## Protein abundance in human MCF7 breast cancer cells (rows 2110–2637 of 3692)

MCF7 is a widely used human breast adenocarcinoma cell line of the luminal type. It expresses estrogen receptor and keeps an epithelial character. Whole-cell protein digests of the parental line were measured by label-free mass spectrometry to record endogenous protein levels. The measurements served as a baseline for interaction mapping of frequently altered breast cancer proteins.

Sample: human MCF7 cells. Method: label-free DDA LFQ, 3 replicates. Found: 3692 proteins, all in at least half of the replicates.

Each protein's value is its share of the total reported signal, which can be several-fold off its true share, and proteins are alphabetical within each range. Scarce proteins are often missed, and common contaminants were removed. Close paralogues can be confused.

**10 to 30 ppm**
  AAR2 Protein AAR2 homolog
  ABCF3 ATP-binding cassette sub-family F member 3
  ABHD10 Palmitoyl-protein thioesterase ABHD10, mitochondrial
  ABI1 Abl interactor 1
  ABRACL Costars family protein ABRACL
  ACADM Medium-chain specific acyl-CoA dehydrogenase, mitochondrial
  ACADSB Short/branched chain specific acyl-CoA dehydrogenase, mitochondrial
  ACOX1 Peroxisomal acyl-coenzyme A oxidase 1
  ACSF2 Medium-chain acyl-CoA ligase ACSF2, mitochondrial
  ACSL1 Long-chain-fatty-acid--CoA ligase 1
  ADSL Adenylosuccinate lyase
  AGFG1 Arf-GAP domain and FG repeat-containing protein 1
  AGO2 Protein argonaute-2
  AGR3 Anterior gradient protein 3
  AHCTF1 Protein ELYS
  AIF1L Allograft inflammatory factor 1-like
  AKAP8 A-kinase anchor protein 8
  AKR1C3 Aldo-keto reductase family 1 member C3
  AKT1 RAC-alpha serine/threonine-protein kinase
  ALG5 Dolichyl-phosphate beta-glucosyltransferase
  ALKBH5 RNA demethylase ALKBH5
  ANK3 Ankyrin-3
  ANKFY1 Rabankyrin-5
  ANLN Anillin
  AP1S1 AP-1 complex subunit sigma-1A
  AP2S1 AP-2 complex subunit sigma
  AP3M1 AP-3 complex subunit mu-1
  ARID1A AT-rich interactive domain-containing protein 1A
  ARID2 AT-rich interactive domain-containing protein 2
  ARL6IP5 PRA1 family protein 3
  ARL8B ADP-ribosylation factor-like protein 8B
  ASF1A Histone chaperone ASF1A
  ASF1B Histone chaperone ASF1B
  ASPSCR1 Tether containing UBX domain for GLUT4
  ATAD1 Outer mitochondrial transmembrane helix translocase
  ATG3 Ubiquitin-like-conjugating enzyme ATG3
  ATG4B Cysteine protease ATG4B
  ATL2 Atlastin-2
  ATP5IF1 ATPase inhibitor, mitochondrial
  ATP6AP2 Renin receptor
  ATP6V0A1 V-type proton ATPase 116 kDa subunit a 1
  ATP6V1C1 V-type proton ATPase subunit C 1
  ATP6V1E1 V-type proton ATPase subunit E 1
  ATP6V1F V-type proton ATPase subunit F
  ATP6V1G1 V-type proton ATPase subunit G 1
  AUP1 Lipid droplet-regulating VLDL assembly factor AUP1
  AURKA Aurora kinase A
  B3GAT3 Galactosylgalactosylxylosylprotein 3-beta-glucuronosyltransferase 3
  BACC1 BPTF-associated chromatin complex component 1
  BAIAP2 BAR/IMD domain-containing adapter protein 2
  BCAR1 Breast cancer anti-estrogen resistance protein 1
  BCCIP BRCA2 and CDKN1A-interacting protein
  BDH1 D-beta-hydroxybutyrate dehydrogenase, mitochondrial
  BOLA1 BolA-like protein 1
  BPNT2 Golgi-resident adenosine 3',5'-bisphosphate 3'-phosphatase
  BRD4 Bromodomain-containing protein 4
  BRIP1 Fanconi anemia group J protein
  BRK1 Protein BRICK1
  C12orf57 Protein C10
  C8orf82 UPF0598 protein C8orf82
  CAP2 Adenylyl cyclase-associated protein 2
  CAPN2 Calpain-2 catalytic subunit
  CARS1 Cysteine--tRNA ligase, cytoplasmic
  CASK Peripheral plasma membrane protein CASK
  CBR3 Carbonyl reductase [NADPH] 3
  CCS Copper chaperone for superoxide dismutase
  CD2AP CD2-associated protein
  CD46 Membrane cofactor protein
  CD55 Complement decay-accelerating factor
  CDK11B/CDK11A Cyclin-dependent kinase 11B
  CDK2 Cyclin-dependent kinase 2
  CDK9 Cyclin-dependent kinase 9
  CENPF Centromere protein F
  CHID1 Chitinase domain-containing protein 1
  CHMP2A Charged multivesicular body protein 2a
  CHMP3 Charged multivesicular body protein 3
  CHMP5 Charged multivesicular body protein 5
  CIAO1 Probable cytosolic iron-sulfur protein assembly protein CIAO1
  CISD1 CDGSH iron-sulfur domain-containing protein 1
  CLN6 Ceroid-lipofuscinosis neuronal protein 6
  CLPTM1L Lipid scramblase CLPTM1L
  CLU Clusterin
  CMAS N-acylneuraminate cytidylyltransferase
  CMC1 COX assembly mitochondrial protein homolog
  COA4 Cytochrome c oxidase assembly factor 4 homolog, mitochondrial
  COIL Coilin
  COPS5 COP9 signalosome complex subunit 5
  COX20 Cytochrome c oxidase assembly protein COX20, mitochondrial
  COX7A2L Cytochrome c oxidase subunit 7A2-like, mitochondrial
  CPSF2 Cleavage and polyadenylation specificity factor subunit 2
  CREB1 Cyclic AMP-responsive element-binding protein 1
  CRNKL1 Crooked neck-like protein 1
  CST3 Cystatin-C
  CTPS2 CTP synthase 2
  CTR9 RNA polymerase-associated protein CTR9 homolog
  CTSA Lysosomal protective protein
  CTSH Pro-cathepsin H
  CUL1 Cullin-1
  CUTA Protein CutA
  CYCS Cytochrome c
  CZIB CXXC motif containing zinc binding protein
  DAG1 Dystroglycan 1
  DCAF7 DDB1- and CUL4-associated factor 7
  DCTN3 Dynactin subunit 3
  DCTN4 Dynactin subunit 4
  DCUN1D1 DCN1-like protein 1
  DDAH1 N(G),N(G)-dimethylarginine dimethylaminohydrolase 1
  DDI2 Protein DDI1 homolog 2
  DDX19B ATP-dependent RNA helicase DDX19B
  DDX20 Probable ATP-dependent RNA helicase DDX20
  DDX41 Probable ATP-dependent RNA helicase DDX41
  DDX56 Probable ATP-dependent RNA helicase DDX56
  DERA Deoxyribose-phosphate aldolase
  DHRS7B Dehydrogenase/reductase SDR family member 7B
  DHX16 Pre-mRNA-splicing factor ATP-dependent RNA helicase DHX16
  DHX29 ATP-dependent RNA helicase DHX29
  DHX38 Pre-mRNA-splicing factor ATP-dependent RNA helicase PRP16
  DIMT1 Dimethyladenosine transferase
  DNAAF5 Dynein axonemal assembly factor 5
  DNAJC13 DnaJ homolog subfamily C member 13
  DNAJC2 DnaJ homolog subfamily C member 2
  DPM3 Dolichol-phosphate mannosyltransferase subunit 3
  DRAP1 Dr1-associated corepressor
  DUSP3 Dual specificity protein phosphatase 3
  DYNLT3 Dynein light chain Tctex-type 3
  EDC3 Enhancer of mRNA-decapping protein 3
  EFHD1 EF-hand domain-containing protein D1
  EIF2B3 Translation initiation factor eIF2B subunit gamma
  EIF2B4 Translation initiation factor eIF2B subunit delta
  EIF2B5 Translation initiation factor eIF2B subunit epsilon
  ELF1 ETS-related transcription factor Elf-1
  ELP1 Elongator complex protein 1
  ELP2 Elongator complex protein 2
  EMC10 ER membrane protein complex subunit 10
  EMC7 Endoplasmic reticulum membrane protein complex subunit 7
  ENAH Protein enabled homolog
  EPHA2 Ephrin type-A receptor 2
  ERAP1 Endoplasmic reticulum aminopeptidase 1
  ERGIC3 Endoplasmic reticulum-Golgi intermediate compartment protein 3
  ETHE1 Persulfide dioxygenase ETHE1, mitochondrial
  EVL Ena/VASP-like protein
  EXOSC2 Exosome complex component RRP4
  EXOSC3 Exosome complex component RRP40
  EXOSC6 Exosome complex component MTR3
  FAM91A1 Protein FAM91A1
  FAM98A Protein FAM98A
  FANCD2 Fanconi anemia group D2 protein
  FERMT2 Fermitin family homolog 2
  FKBP15 FK506-binding protein 15
  FKBP9 Peptidyl-prolyl cis-trans isomerase FKBP9
  FLAD1 FAD synthase
  FOXA1 Hepatocyte nuclear factor 3-alpha
  FTH1 Ferritin heavy chain
  FXR2 RNA-binding protein FXR2
  GALE UDP-glucose 4-epimerase
  GATAD2B Transcriptional repressor p66-beta
  GBE1 1,4-alpha-glucan-branching enzyme
  GCA Grancalcin
  GCLC Glutamate--cysteine ligase catalytic subunit
  GEMIN4 Gem-associated protein 4
  GET4 Golgi to ER traffic protein 4 homolog
  GID8 Glucose-induced degradation protein 8 homolog
  GMPPA Mannose-1-phosphate guanylyltransferase regulatory subunit alpha
  GMPR2 GMP reductase 2
  GNG10 Guanine nucleotide-binding protein G(I)/G(S)/G(O) subunit gamma-10
  GNL1 Guanine nucleotide-binding protein-like 1
  GNPDA1 Glucosamine-6-phosphate deaminase 1
  GOLGA4 Golgin subfamily A member 4
  GOPC Golgi-associated PDZ and coiled-coil motif-containing protein
  GOT2 Aspartate aminotransferase, mitochondrial
  GPX4 Phospholipid hydroperoxide glutathione peroxidase GPX4
  GRHL2 Grainyhead-like protein 2 homolog
  GSK3B Glycogen synthase kinase-3 beta
  GTF3C2 General transcription factor 3C polypeptide 2
  GTF3C3 General transcription factor 3C polypeptide 3
  GUK1 Guanylate kinase
  GYS1 Glycogen [starch] synthase, muscle
  HAX1 HCLS1-associated protein X-1
  HDDC2 5'-deoxynucleotidase HDDC2
  HDHD3 Haloacid dehalogenase-like hydrolase domain-containing protein 3
  HECTD1 E3 ubiquitin-protein ligase HECTD1
  HEXIM1 Protein HEXIM1
  HK2 Hexokinase-2
  HMCES Abasic site processing protein HMCES
  HMGCL Hydroxymethylglutaryl-CoA lyase, mitochondrial
  HOOK2 Protein Hook homolog 2
  HSDL1 Inactive hydroxysteroid dehydrogenase-like protein 1
  HSPA14 Heat shock 70 kDa protein 14
  HSPA4L Heat shock 70 kDa protein 4L
  IFI30 Gamma-interferon-inducible lysosomal thiol reductase
  IGBP1 Immunoglobulin-binding protein 1
  IGSF3 Immunoglobulin superfamily member 3
  ILKAP Integrin-linked kinase-associated serine/threonine phosphatase 2C
  INTS1 Integrator complex subunit 1
  IRF2BP1 Interferon regulatory factor 2-binding protein 1
  IRF2BP2 Interferon regulatory factor 2-binding protein 2
  IRF3 Interferon regulatory factor 3
  IRGQ Immunity-related GTPase family Q protein
  IRS1 Insulin receptor substrate 1
  ISCU Iron-sulfur cluster assembly enzyme ISCU
  ITGA3 Integrin alpha-3
  ITPK1 Inositol-tetrakisphosphate 1-kinase
  IWS1 Protein IWS1 homolog
  KIF11 Kinesin-like protein KIF11
  KIF4A Chromosome-associated kinesin KIF4A
  KIFBP KIF-binding protein
  KLC2 Kinesin light chain 2
  KRI1 Protein KRI1 homolog
  KRR1 KRR1 small subunit processome component homolog
  LACTB Serine beta-lactamase-like protein LACTB, mitochondrial
  LACTB2 Endoribonuclease LACTB2
  LAMTOR3 Ragulator complex protein LAMTOR3
  LARP4B La-related protein 4B
  LARS2 Leucine--tRNA ligase, mitochondrial
  LAS1L Ribosomal biogenesis protein LAS1L
  LBR Delta(14)-sterol reductase LBR
  LEMD3 Inner nuclear membrane protein Man1
  LNPEP Leucyl-cystinyl aminopeptidase
  LRATD2 Protein LRATD2
  LRBA Lipopolysaccharide-responsive and beige-like anchor protein
  LSG1 Large subunit GTPase 1 homolog
  LSM12 Protein LSM12
  LSM2 U6 snRNA-associated Sm-like protein LSm2
  LSM3 U6 snRNA-associated Sm-like protein LSm3
  LSM6 U6 snRNA-associated Sm-like protein LSm6
  LSR Lipolysis-stimulated lipoprotein receptor
  LUZP1 Leucine zipper protein 1
  LYPD3 Ly6/PLAUR domain-containing protein 3
  LZIC Protein LZIC
  MACF1 Microtubule-actin cross-linking factor 1, isoforms 1/2/3/4/5
  MAGT1 Dolichyl-diphosphooligosaccharide--protein glycosyltransferase subunit MAGT1
  MAIP1 m-AAA protease-interacting protein 1, mitochondrial
  MAK16 Protein MAK16 homolog
  MAL2 Protein MAL2
  MAN2B1 Lysosomal alpha-mannosidase
  MAPT Microtubule-associated protein tau
  MEPCE 7SK snRNA methylphosphate capping enzyme
  METTL1 tRNA (guanine-N(7)-)-methyltransferase
  MFAP1 Microfibrillar-associated protein 1
  MGME1 Mitochondrial genome maintenance exonuclease 1
  MGST3 Glutathione S-transferase 3, mitochondrial
  MIA3 Transport and Golgi organization protein 1 homolog
  MICOS13 MICOS complex subunit MIC13
  MIPEP Mitochondrial intermediate peptidase
  MMAB Corrinoid adenosyltransferase MMAB
  MOCS3 Adenylyltransferase and sulfurtransferase MOCS3
  MORF4L1 Mortality factor 4-like protein 1
  MPDU1 Mannose-P-dolichol utilization defect 1 protein
  MPHOSPH10 U3 small nucleolar ribonucleoprotein protein MPP10
  MPI Mannose-6-phosphate isomerase
  MRFAP1 MORF4 family-associated protein 1
  MRM3 rRNA methyltransferase 3, mitochondrial
  MRPL11 Large ribosomal subunit protein uL11m
  MRPL14 Large ribosomal subunit protein uL14m
  MRPL15 Large ribosomal subunit protein uL15m
  MRPL19 Large ribosomal subunit protein bL19m
  MRPL24 Large ribosomal subunit protein uL24m
  MRPL28 Large ribosomal subunit protein bL28m
  MRPL30 Large ribosomal subunit protein uL30m
  MRPL32 Large ribosomal subunit protein bL32m
  MRPL38 Large ribosomal subunit protein mL38
  MRPL4 Large ribosomal subunit protein uL4m
  MRPL40 Large ribosomal subunit protein mL40
  MRPL41 Large ribosomal subunit protein mL41
  MRPL45 Large ribosomal subunit protein mL45
  MRPL49 Large ribosomal subunit protein mL49
  MRPL50 Large ribosomal subunit protein mL50
  MRPS11 Small ribosomal subunit protein uS11m
  MRPS12 Small ribosomal subunit protein uS12m
  MRPS16 Small ribosomal subunit protein bS16m
  MRPS17 Small ribosomal subunit protein uS17m
  MRPS18A Large ribosomal subunit protein mL66
  MRPS25 Small ribosomal subunit protein mS25
  MRPS30 Large ribosomal subunit protein mL65
  MRRF Ribosome-recycling factor, mitochondrial
  MTPAP Poly(A) RNA polymerase, mitochondrial
  MTX1 Metaxin-1
  MTX2 Metaxin-2
  MUC1 Mucin-1
  MVK Mevalonate kinase
  NAA25 N-alpha-acetyltransferase 25, NatB auxiliary subunit
  NAGLU Alpha-N-acetylglucosaminidase
  NCEH1 Neutral cholesterol ester hydrolase 1
  NDUFA12 NADH dehydrogenase [ubiquinone] 1 alpha subcomplex subunit 12
  NDUFA6 NADH dehydrogenase [ubiquinone] 1 alpha subcomplex subunit 6
  NDUFA7 NADH dehydrogenase [ubiquinone] 1 alpha subcomplex subunit 7
  NDUFB4 NADH dehydrogenase [ubiquinone] 1 beta subcomplex subunit 4
  NDUFB5 NADH dehydrogenase [ubiquinone] 1 beta subcomplex subunit 5, mitochondrial
  NDUFB7 NADH dehydrogenase [ubiquinone] 1 beta subcomplex subunit 7
  NDUFC2 NADH dehydrogenase [ubiquinone] 1 subunit C2
  NDUFS5 NADH dehydrogenase [ubiquinone] iron-sulfur protein 5
  NECTIN2 Nectin-2
  NELFA Negative elongation factor A
  NELFE Negative elongation factor E
  NENF Neudesin
  NFS1 Cysteine desulfurase
  NFU1 NFU1 iron-sulfur cluster scaffold homolog, mitochondrial
  NHERF2 Na(+)/H(+) exchange regulatory cofactor NHE-RF2
  NHLRC2 NHL repeat-containing protein 2
  NIF3L1 NIF3-like protein 1
  NKRF NF-kappa-B-repressing factor
  NOC3L Nucleolar complex protein 3 homolog
  NOL10 Nucleolar protein 10
  NOL3 Nucleolar protein 3
  NOL7 U3 small nucleolar RNA-associated protein NOL7
  NOP10 H/ACA ribonucleoprotein complex subunit 3
  NOP14 Nucleolar protein 14
  NOP53 Ribosome biogenesis protein NOP53
  NOSIP Nitric oxide synthase-interacting protein
  NPC1 NPC intracellular cholesterol transporter 1
  NPC2 NPC intracellular cholesterol transporter 2
  NR2F2/NR2F1 COUP transcription factor 2
  NRDC Nardilysin
  NSA2 Ribosome biogenesis protein NSA2 homolog
  NUDCD2 NudC domain-containing protein 2
  NUDT1 Oxidized purine nucleoside triphosphate hydrolase
  NUDT16L1 Tudor-interacting repair regulator protein
  NUP188 Nucleoporin NUP188
  NUP35 Nucleoporin NUP35
  NUP37 Nucleoporin Nup37
  NUP54 Nucleoporin p54
  NUP85 Nuclear pore complex protein Nup85
  OGA Protein O-GlcNAcase
  OS9 Protein OS-9
  OSBP Oxysterol-binding protein 1
  OSTF1 Osteoclast-stimulating factor 1
  PACSIN2 Protein kinase C and casein kinase substrate in neurons protein 2
  PAPOLA Poly(A) polymerase alpha
  PAXX Protein PAXX
  PCP4 Calmodulin regulator protein PCP4
  PDCD10 Programmed cell death protein 10
  PDCL3 Phosducin-like protein 3
  PEF1 Peflin
  PEPD Xaa-Pro dipeptidase
  PFKM ATP-dependent 6-phosphofructokinase, muscle type
  PIGK GPI-anchor transamidase
  PIGT GPI-anchor transamidase component PIGT
  PIN1 Peptidyl-prolyl cis-trans isomerase NIMA-interacting 1
  PIP4K2A Phosphatidylinositol 5-phosphate 4-kinase type-2 alpha
  PLCG1 1-phosphatidylinositol 4,5-bisphosphate phosphodiesterase gamma-1
  PLD3 5'-3' exonuclease PLD3
  PLEKHF2 Pleckstrin homology domain-containing family F member 2
  PLPBP Pyridoxal phosphate homeostasis protein
  PML Protein PML
  PNKP Bifunctional polynucleotide phosphatase/kinase
  PNO1 RNA-binding protein PNO1
  POFUT1 GDP-fucose protein O-fucosyltransferase 1
  POLE4 DNA polymerase epsilon subunit 4
  POLR1D DNA-directed RNA polymerases I and III subunit RPAC2
  POLR1G DNA-directed RNA polymerase I subunit RPA34
  POLR2I DNA-directed RNA polymerase II subunit RPB9
  PON2 Serum paraoxonase/arylesterase 2
  PPAN Suppressor of SWI4 1 homolog
  PPAT Amidophosphoribosyltransferase
  PPCS Phosphopantothenate--cysteine ligase
  PPDPF Pancreatic progenitor cell differentiation and proliferation factor
  PPFIA1 Liprin-alpha-1
  PPID Peptidyl-prolyl cis-trans isomerase D
  PPM1A Protein phosphatase 1A
  PPP1R10 Serine/threonine-protein phosphatase 1 regulatory subunit 10
  PPP1R13L RelA-associated inhibitor
  PPP1R2/PPP1R2B Protein phosphatase inhibitor 2
  PPP1R8 Nuclear inhibitor of protein phosphatase 1
  PPP2R5E Serine/threonine-protein phosphatase 2A 56 kDa regulatory subunit epsilon isoform
  PPP3R1 Calcineurin subunit B type 1
  PPP4C Serine/threonine-protein phosphatase 4 catalytic subunit
  PPT1 Palmitoyl-protein thioesterase 1
  PRCP Lysosomal Pro-X carboxypeptidase
  PREX1 Phosphatidylinositol 3,4,5-trisphosphate-dependent Rac exchanger 1 protein
  PRMT6 Protein arginine N-methyltransferase 6
  PRPF38A Pre-mRNA-splicing factor 38A
  PRPSAP1 Phosphoribosyl pyrophosphate synthase-associated protein 1
  PRRC1 Protein PRRC1
  PSMB2 Proteasome subunit beta type-2
  PSMB6 Proteasome subunit beta type-6
  PSMG1 Proteasome assembly chaperone 1
  PTGR1 Prostaglandin reductase 1
  PTK2 Focal adhesion kinase 1
  PTPN23 Tyrosine-protein phosphatase non-receptor type 23
  PTPRK Receptor-type tyrosine-protein phosphatase kappa
  PTTG1IP Pituitary tumor-transforming gene 1 protein-interacting protein
  PURB Transcriptional regulator protein Pur-beta
  PUS1 Pseudouridylate synthase 1 homolog
  PWP2 Periodic tryptophan protein 2 homolog
  PYGL Glycogen phosphorylase, liver form
  QNG1 Queuosine 5'-phosphate N-glycosylase/hydrolase
  RAB32 Ras-related protein Rab-32
  RAB43 Ras-related protein Rab-43
  RAB5B Ras-related protein Rab-5B
  RABIF Guanine nucleotide exchange factor MSS4
  RABL6 Rab-like protein 6
  RALA Ras-related protein Ral-A
  RANBP3 Ran-binding protein 3
  RBBP5 Retinoblastoma-binding protein 5
  RBM12B RNA-binding protein 12B
  RBM22 Pre-mRNA-splicing factor RBM22
  RBM27 RNA-binding protein 27
  RBM42 RNA-binding protein 42
  RECQL ATP-dependent DNA helicase Q1
  REEP6 Receptor expression-enhancing protein 6
  RER1 Protein RER1
  RFC3 Replication factor C subunit 3
  RFC5 Replication factor C subunit 5
  RHEB GTP-binding protein Rheb
  RHOG Rho-related GTP-binding protein RhoG
  RIC8A Chaperone Ric-8A
  RING1 E3 ubiquitin-protein ligase RING1
  RIOX1 Ribosomal oxygenase 1
  RMDN3 Regulator of microtubule dynamics protein 3
  RNASET2 Ribonuclease T2
  ROCK2 Rho-associated protein kinase 2
  RPL36AL Ribosomal protein eL42-like
  RPP30 Ribonuclease P protein subunit p30
  RRAS Ras-related protein R-Ras
  RRP7A Ribosomal RNA-processing protein 7 homolog A
  RRP9 U3 small nucleolar RNA-interacting protein 2
  SACM1L Phosphatidylinositol-3-phosphatase SAC1
  SAP30BP SAP30-binding protein
  SCAF11 Protein SCAF11
  SCAF4 SR-related and CTD-associated factor 4
  SCO1 Protein SCO1 homolog, mitochondrial
  SDCBP Syntenin-1
  SDSL Serine dehydratase-like
  SEC61B Protein transport protein Sec61 subunit beta
  SEC62 Translocation protein SEC62
  SHPK Sedoheptulokinase
  SLC25A22 Mitochondrial glutamate carrier 1
  SLC25A29 Mitochondrial basic amino acids transporter
  SLC25A4 ADP/ATP translocase 1
  SLC27A2 Long-chain fatty acid transport protein 2
  SLC27A4 Long-chain fatty acid transport protein 4
  SLC35B2 Adenosine 3'-phospho 5'-phosphosulfate transporter 1
  SLC35E1 Solute carrier family 35 member E1
  SLC38A1 Sodium-coupled neutral amino acid symporter 1
  SLC4A1AP Kanadaptin
  SLC7A1 High affinity cationic amino acid transporter 1
  SLK STE20-like serine/threonine-protein kinase
  SMAP Small acidic protein
  SMARCB1 SWI/SNF-related matrix-associated actin-dependent regulator of chromatin subfamily B member 1
  SMCHD1 Structural maintenance of chromosomes flexible hinge domain-containing protein 1
  SMG9 Nonsense-mediated mRNA decay factor SMG9
  SMNDC1 Survival of motor neuron-related-splicing factor 30
  SMPD4 Sphingomyelin phosphodiesterase 4
  SORT1 Sortilin
  SPC24 Kinetochore protein Spc24
  SPINT1 Kunitz-type protease inhibitor 1
  SPTLC2 Serine palmitoyltransferase 2
  SREK1 Splicing regulatory glutamine/lysine-rich protein 1
  SRPK1 SRSF protein kinase 1
  SSH3 Protein phosphatase Slingshot homolog 3
  ST14 Suppressor of tumorigenicity 14 protein
  STAM Signal transducing adapter molecule 1
  STAMBP STAM-binding protein
  STK26 Serine/threonine-protein kinase 26
  STK38 Serine/threonine-protein kinase 38
  STK39 STE20/SPS1-related proline-alanine-rich protein kinase
  STRN4 Striatin-4
  STX12 Syntaxin-12
  STX16 Syntaxin-16
  STX5 Syntaxin-5
  STX6 Syntaxin-6
  STX7 Syntaxin-7
  SULF2 Extracellular sulfatase Sulf-2
  SVIL Supervillin
  SYNGR2 Synaptogyrin-2
  TANC2 Protein TANC2
  TATDN1 Deoxyribonuclease TATDN1
  TEX264 Testis-expressed protein 264
  THOC5 THO complex subunit 5
  THOC6 THO complex subunit 6
  THUMPD3 tRNA (guanine(6)-N(2))-methyltransferase THUMP3
  TMED4 Transmembrane emp24 domain-containing protein 4
  TMEM41B Transmembrane protein 41B
  TMX2 Thioredoxin-related transmembrane protein 2
  TOM1L2 TOM1-like protein 2
  TOR1A Torsin-1A
  TPP1 Tripeptidyl-peptidase 1
  TRAF2 TNF receptor-associated factor 2
  TRIP11 Thyroid receptor-interacting protein 11
  TRIP12 E3 ubiquitin-protein ligase TRIP12
  TRNT1 CCA tRNA nucleotidyltransferase 1, mitochondrial
  TSNAX Translin-associated protein X
  TSR1 Pre-rRNA-processing protein TSR1 homolog
  TUBG1/TUBG2 Tubulin gamma-1 chain
  TWF2 Twinfilin-2
  TXNRD2 Thioredoxin reductase 2, mitochondrial
  UACA Uveal autoantigen with coiled-coil domains and ankyrin repeats
  UAP1 UDP-N-acetylhexosamine pyrophosphorylase
  UAP1L1 UDP-N-acetylhexosamine pyrophosphorylase-like protein 1
  UBE2G2 Ubiquitin-conjugating enzyme E2 G2
  UBE2S Ubiquitin-conjugating enzyme E2 S
  UBE3A Ubiquitin-protein ligase E3A
  UBE3C Ubiquitin-protein ligase E3C
  UBL4A Ubiquitin-like protein 4A
  UBL5 Ubiquitin-like protein 5
  UBR5 E3 ubiquitin-protein ligase UBR5
  UBR7 Putative E3 ubiquitin-protein ligase UBR7
  UBXN7 UBX domain-containing protein 7
  UCHL3 Ubiquitin carboxyl-terminal hydrolase isozyme L3
  UFC1 Ubiquitin-fold modifier-conjugating enzyme 1
  UGCG Ceramide glucosyltransferase
  UROD Uroporphyrinogen decarboxylase
  USP8 Ubiquitin carboxyl-terminal hydrolase 8
  UTP15 U3 small nucleolar RNA-associated protein 15 homolog
  UTP4 U3 small nucleolar RNA-associated protein 4 homolog
  UTRN Utrophin
  VAMP7 Vesicle-associated membrane protein 7
  VEZF1 Vascular endothelial zinc finger 1
  VPS28 Vacuolar protein sorting-associated protein 28 homolog
  VPS4A Vacuolar protein sorting-associated protein 4A
  WASL Actin nucleation-promoting factor WASL
  WDHD1 WD repeat and HMG-box DNA-binding protein 1
  WDR33 pre-mRNA 3' end processing protein WDR33
  WDR74 WD repeat-containing protein 74
  WDR75 WD repeat-containing protein 75
  WIZ Protein Wiz
  WRNIP1 ATPase WRNIP1
  WWOX WW domain-containing oxidoreductase
  XAB2 Pre-mRNA-splicing factor SYF1
  YES1 Tyrosine-protein kinase Yes
  YIF1A Protein YIF1A
  YIPF3 Protein YIPF3
  YKT6 Synaptobrevin homolog YKT6
  YTHDF1 YTH domain-containing family protein 1
  ZC3H4 Zinc finger CCCH domain-containing protein 4
  ZNF326 DBIRD complex subunit ZNF326
  ZPR1 Zinc finger protein ZPR1
  ZW10 Centromere/kinetochore protein zw10 homolog